== Uncharacterized protein (MCAM) in Gallus gallus ==

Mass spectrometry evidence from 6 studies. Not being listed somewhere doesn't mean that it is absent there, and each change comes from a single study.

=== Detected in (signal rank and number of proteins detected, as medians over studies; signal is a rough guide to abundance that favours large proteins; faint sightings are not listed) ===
• chondrogenic micromass culture [no. 960 of 5900 (1 study)]
• skeletal muscle [no. 620 of 1000 (1 study)]
• bursa of Fabricius (Gallus gallus with Reticuloendotheliosis virus) [no. 1900 of 5600 (1 study)]
• midbrain [no. 2500 of 5800 (1 study)]

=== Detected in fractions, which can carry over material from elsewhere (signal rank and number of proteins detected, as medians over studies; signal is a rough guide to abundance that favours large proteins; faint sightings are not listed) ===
• pectoralis major muscle, sarcoplasmic reticulum [no. 150 of 1700 (1 study)]

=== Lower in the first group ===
• chondrogenic micromass cultures from chicken embryonic limb bud chondroprogenitor cells; day 15 vs day 1 of chondrogenic culture: 4.6x (n=3)
• chondrogenic micromass cultures from chicken embryonic limb bud chondroprogenitor cells; day 6 vs day 1 of chondrogenic culture: 1.8x (n=3)

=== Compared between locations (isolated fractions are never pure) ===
• Gallus gallus embryo cells; migrasomes (collagen) vs cell body: 4x higher (n=3)
• Gallus gallus embryo cells; migrasomes (trypsin) vs cell body: 4.8x higher (n=2)